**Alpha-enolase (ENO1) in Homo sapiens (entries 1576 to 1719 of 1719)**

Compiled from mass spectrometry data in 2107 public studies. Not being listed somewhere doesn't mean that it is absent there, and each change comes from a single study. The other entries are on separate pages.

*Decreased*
day 6 vs day 0 of neuronal differentiation — H9 human embryonic stem cells differentiating into induced neurons by NGN2 induction — 1.9x (n=2)
day 8 vs day 0 of neuronal differentiation — H9 human embryonic stem cells differentiating into induced neurons by NGN2 induction — 2x (n=2)
day 10 vs day 0 of neuronal differentiation — H9 human embryonic stem cells differentiating into induced neurons by NGN2 induction — 2x (n=2)
day 12 vs day 0 of neuronal differentiation — H9 human embryonic stem cells differentiating into induced neurons by NGN2 induction — 2.4x (n=2)
9 days of differentiation vs undifferentiated iPSCs — human iPSC-derived NGN2-induced glial-free excitatory neurons (igNeurons) differentiated from iPSCs — 2.3x (n=3)
day 40 neurons vs undifferentiated iPSCs — human iPSC-derived NGN2-induced glial-free excitatory neurons (igNeurons) differentiated from iPSCs — 2.7x (n=3)
day 14 of neuronal induction vs undifferentiated iPSCs — human iPSC-derived cells carrying doxycycline-inducible NGN2, cultured feeder-free — 1.9x (n=3)
iPSC 201B7 vs parental dermal fibroblasts — human induced pluripotent stem cells 201B7 vs human dermal fibroblasts HDF1388 in culture — 1.7x (n=3)
aneurysm tissue without thrombus vs control aorta — infrarenal abdominal aorta tissue from human adults — 2.4x (n=5)
day 60 vs day 5 of maturation, cTnC D65A mutant — human iPSC-derived cardiomyocytes — 2.8x (n=3)
day 7 of neuronal differentiation vs undifferentiated iPSCs — human KOLF2.1J iPSCs differentiated into neurons in culture — 2.1x (n=5)
day 10 of neuronal differentiation vs undifferentiated iPSCs — human KOLF2.1J iPSCs differentiated into neurons in culture — 1.7x (n=5)
day 14 of neuronal differentiation vs undifferentiated iPSCs — human KOLF2.1J iPSCs differentiated into neurons in culture — 1.5x (n=5)
day 21 of neuronal differentiation vs undifferentiated iPSCs — human KOLF2.1J iPSCs differentiated into neurons in culture — 1.5x (n=5)
day 5 vs day 0 of doxycycline-induced NGN3 differentiation — human NGN3-inducible iPSC-derived neurons (NGN3m line) differentiated in culture — 1.9x (n=3)
day 5 vs day 3 of doxycycline-induced NGN3 differentiation — human NGN3-inducible iPSC-derived neurons (NGN3m line) differentiated in culture — 2.1x (n=3)
HSV-1 (MOI 1, 5 days) vs mock infection — human iPSC-derived (KOLF2.1J) neurons differentiated for 21 days — 1.6x (n=3)
day 7 of differentiation vs day 0 iPSCs — human Ff-I01 iPSCs differentiated into hepatocyte-like cells in 2D culture — 1.8x (n=3)
day 9 of differentiation vs day 0 iPSCs — human Ff-I01 iPSCs differentiated into hepatocyte-like cells in 2D culture — 1.6x (n=3)
day 11 of differentiation vs day 0 iPSCs — human Ff-I01 iPSCs differentiated into hepatocyte-like cells in 2D culture — 2.3x (n=3)
day 13 of differentiation vs day 0 iPSCs — human Ff-I01 iPSCs differentiated into hepatocyte-like cells in 2D culture — 2.2x (n=3); this study has 2 more such comparisons
imatinib-resistant ImR vs parental K562, both drug-free — human K562 chronic myeloid leukemia cells and their imatinib-resistant derivative ImR — 1.6x (n=4)
chromophobe renal cell carcinoma tumour vs adjacent healthy kidney tissue — adjacent non-tumour kidney tissue from patients with chromophobe renal cell carcinoma — 1.8x (n=10)
differentiation day 3 (72 h) vs proliferating myoblasts (day -1) — immortalized human KM155C25 skeletal muscle satellite cells — 1.4x (n=3)
differentiation day 4 (96 h) vs proliferating myoblasts (day -1) — immortalized human KM155C25 skeletal muscle satellite cells — 1.5x (n=3)
LNCaP prostate cancer cells vs benign RWPE-1 cells, both in MEM — human LNCaP prostate cancer cells vs human RWPE-1 benign prostate epithelial cells — 1.7x (n=3)
day 10 vs day 1 of differentiation, without IGF1 — primary human myotubes differentiated in culture from skeletal muscle myoblasts in serum-free medium — 1.6x (n=4)
day 10 vs day 1 of differentiation, with IGF1 — primary human myotubes differentiated in culture from skeletal muscle myoblasts in serum-free medium — 1.8x (n=4)
5 uM brequinar (24 h) vs DMSO — human PaTu-8902 pancreatic cancer cells — 1.5x (n=3)
500 nM brequinar (7 days) vs DMSO — human PaTu-8902 pancreatic cancer cells — 1.5x (n=3)
long-term zinc treatment vs untreated — human PC-3 prostate cancer cells — 1.5x (n=3)
day 8 vs day 0 of neuronal induction, 3D culture — human ReNcell neural stem cells differentiated into neurons — 1.5x (n=2)
day 18 vs day 0 of neuronal induction, 3D culture — human ReNcell neural stem cells differentiated into neurons — 2.1x (n=2)
e-cigarette users vs non-smoking non-users — unstimulated saliva from adult humans — 1.7x (n=24)
differentiated vs undifferentiated, wild type — human SH-SY5Y neuroblastoma cells — 2.1x (n=3)
retinoic acid in 10% FBS for 6 days vs undifferentiated — human SH-SY5Y neuroblastoma cells — 1.7x (n=3)
retinoic acid in 3% FBS for 6 days vs undifferentiated — human SH-SY5Y neuroblastoma cells — 1.7x (n=3)
abrocitinib 4 weeks vs before treatment, lesional skin — skin tape strips from adults with moderate-to-severe atopic dermatitis, abrocitinib arm — 1.8x (n=11)
oxaliplatin vs untreated, both with OGT knockdown — human SW620 colorectal cancer cells — 1.5x (n=3)
SW620 vs SW480 cells — human SW620 colorectal adenocarcinoma cells vs human SW480 colorectal adenocarcinoma cells — 1.4x (n=3)
TNF plus cycloheximide (4 h) vs before treatment — culture supernatant of human THP-1 cells — 1.9x (n=4)

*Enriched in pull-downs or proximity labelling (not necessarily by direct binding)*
FLAG-AK2 pull-down vs empty vector pull-down, both SDA crosslinked in cells — anti-FLAG pull-downs from human 293 cells transfected with FLAG-AK2 vs anti-FLAG pull-downs from human 293 cells transfected with empty vector — 3.1x (n=3)
HA-SARS-CoV-2 ORF3 pull-down vs control pull-down — anti-HA pull-downs from human A549 cells expressing HA-tagged viral proteins — 8.7x (n=4)
NCAP-GFP-His pull-down vs GFP-His alone, both untreated — anti-His pull-downs from human A549 lung carcinoma cells transfected with GFP-His-tagged constructs — 5.5x (n=3)
biotin-labelled surface pull-down vs no-biotin control — surface-biotinylated proteins from immortalized human astrocyte cell line — 30x (n=3)
TCL1A antibody pull-down vs IgG isotype control — immunoprecipitates from human chronic lymphocytic leukemia cells vs immunoprecipitates from human B-cell lysates — 14x (n=3)
mutant GFP-ELOF1 pull-down vs GFP alone, untreated — GFP pull-downs from chromatin-enriched fractions of human cells — 3.2x (n=4)
NDUFA9 pull-down vs mitochondrial-targeted control, empty vector, DMSO — streptavidin pull-downs of mitochondrial fractions from human cultured cells expressing TurboID (BF) fusions — 2.7x (n=3)
ATP5A pull-down vs mitochondrial-targeted control, empty vector, DMSO — streptavidin pull-downs of mitochondrial fractions from human cultured cells expressing TurboID (BF) fusions — 4.7x (n=3)
anti-RBPMS pull-down vs IgG control — immunoprecipitates from human embryonic stem cells — quantified only in RBPMS IP (n=3)
PIH1D1 BioID vs EGFP BioID, starvation — streptavidin pull-downs of BioID-labelled proteins from human Flp-In T-REx 293 cells — 2.4x (n=3)
UXT BioID vs EGFP BioID, starvation — streptavidin pull-downs of BioID-labelled proteins from human Flp-In T-REx 293 cells — 2.4x (n=3)
PP1alpha pull-down vs GFP alone — Strep-Tactin pull-downs from human HEK293 Flp-In T-REx cells stably expressing Strep-HA tagged bait proteins — 4.1x (n=3)
10 µM P4:30 probe vs DMSO without probe — streptavidin pull-downs of probe-labeled proteins from HEK293 cell lysate — 3.8x (n=4, technical repeats)
alkyne probe ABP816 pull-down vs DMSO — streptavidin pull-downs of probe-labelled HEK293 cell lysate — 2x (n=3)
RIPK2-miniTurbo pull-down vs GFP-miniTurbo, both DMSO — streptavidin pull-downs of miniTurbo proximity labelling in human Flp-In T-REx 293 cells — 2.2x (n=3)
CPOX-HA pull-down vs mock — anti-HA pull-downs from human HEK293 cells — 2.1x (n=4)
wild-type eGFP-FUS co-IP vs FLAG-eGFP control co-IP — anti-GFP co-IPs from human HEK293T cells expressing eGFP-tagged proteins — 6.8x (n=3)
TMEM192-3xHA vs TMEM192-2xFLAG IP, in parental cells — lysosome immunoprecipitations from human 293T cells expressing tagged TMEM192 — 3.9x (n=4)
FICD-FLAG pull-down vs untagged FICD control — anti-FLAG pull-downs from human HEK293T cells co-expressing FICD and PLD3 — 3.2x (n=3)
MCP-E1A-HSF1-MLLx3 pull-down vs unfused MCP pull-down — anti-FLAG pull-downs from human HEK293T cells expressing dCas9 and a CXCR4-targeting gRNA — quantified only in E1A-HSF1-MLLx3 (n=4)
IRE1β-TurboID vs V5-TurboID control, both with DMSO — streptavidin pull-downs of biotinylated proteins from human HMC-1.2 mast cell leukemia cells expressing IRE1β-TurboID vs streptavidin pull-downs of biotinylated proteins from human HMC-1.2 mast cell leukemia cells expressing V5-TurboID — 2.9x (n=3)
IRE1β-TurboID vs V5-TurboID control, both with tunicamycin — streptavidin pull-downs of biotinylated proteins from human HMC-1.2 mast cell leukemia cells expressing IRE1β-TurboID vs streptavidin pull-downs of biotinylated proteins from human HMC-1.2 mast cell leukemia cells expressing V5-TurboID — 3x (n=3)
ISG15 pull-down in wild-type vs UBE2L6 (UBC8) knockout cells — anti-ISG15 immunoprecipitates from human MDA-MB-231 breast cancer cells — 9.3x (n=2)
IFNAR1-TurboID vs Lyn11-GFP-TurboID, no IFN-α2 — streptavidin pull-downs of biotinylated proteins from human MRC-5/hTERT lung fibroblasts expressing TurboID fusions — 8.4x (n=2)
IFNAR1-TurboID vs Lyn11-GFP-TurboID, both with IFN-α2 for 20 min — streptavidin pull-downs of biotinylated proteins from human MRC-5/hTERT lung fibroblasts expressing TurboID fusions — 6.1x (n=3)
IFNAR1-TurboID vs Lyn11-GFP-TurboID, both with IFN-α2 for 60 min — streptavidin pull-downs of biotinylated proteins from human MRC-5/hTERT lung fibroblasts expressing TurboID fusions — 3.6x (n=3)
STAT1-TurboID vs TurboID-GFP, no IFN-α2 — streptavidin pull-downs of biotinylated proteins from human MRC-5/hTERT lung fibroblasts expressing TurboID fusions — 2.1x (n=3)
Ac4GalNAz-labelled pull-down vs vehicle (DMSO) pull-down — streptavidin pull-downs of newly synthesized extracellular matrix proteins from human NCI-H358 lung carcinoma cells grown in decellularized rat lung scaffolds — 2.8x (n=3)
surface-biotinylated capture vs control capture, hypoxia — streptavidin pull-downs from patient-derived glioblastoma culture U3017MG — 5.4x (n=3)
surface biotinylation pull-down vs non-biotinylated control — KMT2A-rearranged B-cell precursor acute lymphoblastic leukemia patient-derived xenograft cells isolated from spleens of NSG mice — 8.5x (n=11)
RNF4-TULIP2 pull-down vs RNF4-TULIP2-ΔGG pull-down — Ni-NTA pull-downs of RNF4-TULIP2 constructs from human U2OS cells — quantified only in RNF4-TULIP2 (n=2)
TRF2 ChIP vs IgG ChIP — anti-telomere-factor ChIP pull-downs of crosslinked chromatin from human U2OS cells — 2.5x (n=4)
biotin-labelled surface pull-down vs no-biotin control — surface-biotinylated proteins from human U-87 MG glioblastoma cells — 57x (n=3)

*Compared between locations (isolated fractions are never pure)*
embryonal carcinoma cells vs foreskin fibroblasts — Homo sapiens — 2.4x higher (n=3)
adipocyte-fraction EVs vs stromal vascular fraction EVs — Homo sapiens extracellular vesicles — 3.3x lower (n=11)
primary adipocytes vs stromal vascular fraction — Homo sapiens — 1.7x higher (n=7)
anion exchange late peak vs protein extract — guanidine-HCl extracts of thoracic aortic aneurysm tissue from patients — 1.8x lower (n=3)
anion exchange early peak vs protein extract — guanidine-HCl extracts of thoracic aortic aneurysm tissue from patients — 2x lower (n=3)
EV-rich SEC fraction vs bulk protein SEC fraction — Homo sapiens ascites — 9.9x higher (n=12)
milk fat globule membrane fraction vs intact milk fat globules — washed milk fat globules from human breast milk — 2.3x lower (n=12)
P1 subpopulation vs unfractionated bulk sEVs — Homo sapiens cardiac progenitor cells extracellular vesicles — 2.2x higher (n=4)
P2 subpopulation vs unfractionated bulk sEVs — Homo sapiens cardiac progenitor cells extracellular vesicles — 1.7x lower (n=4)
P1 vs P2 subpopulation — small extracellular vesicles from human cardiac progenitor cell cultures, SEC-separated — 4x higher (n=4)
P3 vs P2 subpopulation — small extracellular vesicles from human cardiac progenitor cell cultures, SEC-separated — 1.6x higher (n=4)
nucleus vs cytosol, resting cells — Homo sapiens CD4+ T cells — 6.3x lower (n=3)
membrane/organelle fraction vs cytosol, resting cells — Homo sapiens CD4+ T cells — 4x lower (n=3)
isolated cerebral vessels vs bulk cortical tissue — cortical brain tissue of healthy adult humans — 11x lower (n=4)
cerebrospinal fluid vs blood plasma, medulloblastoma patients — Homo sapiens extracellular vesicles — 1.5x higher (n=3)
cortical plate vs ventricular zone — microdissected layers of human developing neocortex — 2.1x lower (n=4, technical repeats)
nucleus vs cytoplasm in mock-infected cells — Homo sapiens cultured cells — 5.4x lower (n=4)
dermal interstitial fluid vs blood plasma — Homo sapiens — 15x higher (n=5)
exomeres vs extracellular vesicle pellet, 2D culture — conditioned medium of human DiFi colorectal cancer cells — 2.2x higher (n=3)
supermeres vs extracellular vesicle pellet, 2D culture — conditioned medium of human DiFi colorectal cancer cells — 3.9x higher (n=3)
supermeres vs extracellular vesicle pellet, 3D culture — conditioned medium of human DiFi colorectal cancer cells — 2.7x higher (n=3)
FOXJ1-positive vs FOXJ1-negative epithelium — laser-microdissected epithelial cells from human fallopian tube lesions and high-grade serous carcinoma — 1.8x lower (n=25)
nuclear vs cytoplasmic fraction, mock-infected — Homo sapiens foreskin fibroblasts — 17x lower (n=3)
HBMEC/ciB vs hCMEC/D3 plasma membrane — Homo sapiens plasma membrane — 1.6x higher (n=3)
nuclear fraction vs cytoplasmic fraction — Homo sapiens HEK293F cells — 7.4x lower (n=4)
HLE cells vs PH5CH hepatocytes — Homo sapiens — 1.5x higher (n=3)
HT-29 cells vs iPSCs — Homo sapiens — 1.5x higher (n=3)
neurites vs somata, wild-type ZNF804A — Homo sapiens iPSC-derived cortical neurons — 2x higher (n=5)
KURAMOCHI vs CAOV3 cells — Homo sapiens — 3.9x higher (n=6)
MoVes vs small EVs — extracellular vesicles from human MDA-MB-231 breast cancer cells — 1.8x higher (n=3)
monocytes vs CD8+ T cells — Homo sapiens — 2.6x higher (n=4)
extracellular vesicle fraction vs soluble factor fraction — serum-free conditioned medium of human MRC5 lung fibroblasts — 3.9x lower (n=5)
nucleus vs whole cell input — human neural stem cells — 2.8x lower (n=4)
nucleus vs cytosol — human neural stem cells — 3.3x lower (n=4)
hSYN1::dTomato+ neurons vs SOX2::EGFP+ progenitors at day 60 — Homo sapiens — 1.6x lower (n=3)
hSYN1::dTomato+ neurons vs SOX2::EGFP+ progenitors at day 90 — Homo sapiens — 1.8x lower (n=3)
ductal organoids vs exocrine tissue — Homo sapiens — 3x higher (n=2)
stroma vs tumor epithelium — Homo sapiens — 1.8x higher (n=15)
PC3 vs 22RV1 cells, both vehicle controls in full medium — Homo sapiens — 2.5x higher (n=2)
red blood cells vs dermal interstitial fluid — Homo sapiens — 3.2x lower (n=5)
skull vs vertebra — Homo sapiens — 1.7x lower (n=15)
subacromial bursa vs supraspinatus tendon — Homo sapiens — 1.7x lower (n=7)
large extracellular vesicles vs cell lysate — human SW480 colorectal cancer cells — 1.7x higher (n=3)
small extracellular vesicles vs cell lysate — human SW620 colorectal cancer cells — 1.7x higher (n=3)
large extracellular vesicles vs cell lysate — human SW620 colorectal cancer cells — 2.2x higher (n=3)
synovial fluid vs blood plasma — Homo sapiens — 3.8x higher (n=9)
extruded nanovesicles vs whole cell lysate — Homo sapiens trophectoderm stem cells — 24x lower (n=5)

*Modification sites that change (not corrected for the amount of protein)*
K126 acetylation (P06733): HDAC3 knockout with catalytically inactive HDAC3 vs wild type — human HAP1 cells — 1.3x lower (n=3)
K262 acetylation (P06733): HDAC3 knockout with catalytically inactive HDAC3 vs wild type — human HAP1 cells — 1.4x lower (n=3)
K420 ubiquitination (GlyGly-Lys) (P06733): SARS-CoV-2 infection (24 h) vs mock — human A549-ACE2 cells — 1.7x higher (n=4)
K420 acetylation (P06733): HDAC3 knockout with catalytically inactive HDAC3 vs wild type — human HAP1 cells — 1.4x lower (n=3)
K60 GlyGly(K) remnant of ubiquitin and ISG15 conjugation (P06733): ISG15 knockdown vs control — lipid droplets isolated from oleic acid-treated, Mycobacterium tuberculosis-infected human THP-1 macrophages — quantified only in Control (n=3)
K64 acetylation (P06733): HDAC3 knockout with catalytically inactive HDAC3 vs wild type — human HAP1 cells — 1.7x lower (n=3)
K71 ubiquitination (GlyGly-Lys) (P06733): SARS-CoV-2 infection (24 h) vs mock — human A549-ACE2 cells — 2.1x higher (n=4)
K71 acetylation (P06733): HDAC3 knockout with catalytically inactive HDAC3 vs wild type — human HAP1 cells — 1.5x lower (n=3)
K81 acetylation (P06733): HDAC3 knockout with catalytically inactive HDAC3 vs wild type — human HAP1 cells — 1.4x lower (n=3)
K89 acetylation (P06733): HDAC3 knockout with catalytically inactive HDAC3 vs wild type — human HAP1 cells — 1.3x lower (n=3)
K89 ubiquitylation (GlyGly on lysine) (P06733): atrial fibrillation vs sinus rhythm — left atrial appendage tissue of patients undergoing cardiac valve surgery — 1.7x lower (n=3)
S14 phosphorylation (P06733): 10% serum (10 min) vs untreated — human DLD-1 cells — 2x lower (n=4)
S254 phosphorylation (P06733): 2 µM rosiglitazone vs solvent control — differentiated human SGBS adipocytes at day 12 — 7.9x higher (n=4)
S263 phosphorylation (P06733): MRTX1257 (72 h) vs DMSO — human NCI-H358 lung cancer cells — 1.4x lower (n=4)
S272 phosphorylation (P06733): CRP-XL (10 µg/ml, 5 min) vs resting — washed blood platelets from healthy adult volunteers — 1.4x higher (n=5)
S336 phosphorylation (P06733): 10% serum (10 min) vs untreated — human cardiac myocytes (HCM) in culture — 27x lower (n=4)
S419 phosphorylation (P06733): activation for 6 h vs unstimulated — human Jurkat T cells — 1.7x higher (n=3)
S419 phosphorylation (P06733): cisplatin for 24 h vs untreated, V5 control cells — human OVCAR5 ovarian cancer cells — 1.5x lower (n=4)
S419 phosphorylation (P06733): cisplatin for 24 h vs untreated, V5-CT45 cells — human OVCAR5 ovarian cancer cells — 1.7x lower (n=4)
T308 phosphorylation (P06733): 10% serum (10 min) vs untreated — human HaCaT cells — 20x higher (n=4)
T308 phosphorylation (P06733): additional 10% serum (10 min) vs untreated — human SU-DHL-4 cells — 7.9x higher (n=4)
T41 phosphorylation (P06733): kinase-dead DYRK1A(K188R)-SFB vs wild-type DYRK1A-SFB overexpression — human RPE-1 retinal pigment epithelial cells — 1.5x lower (n=4)
Y44 phosphorylation (P06733): Src expression vs mock — human SW620 colon cancer cells transduced with retroviral vectors — 5.3x higher (n=2)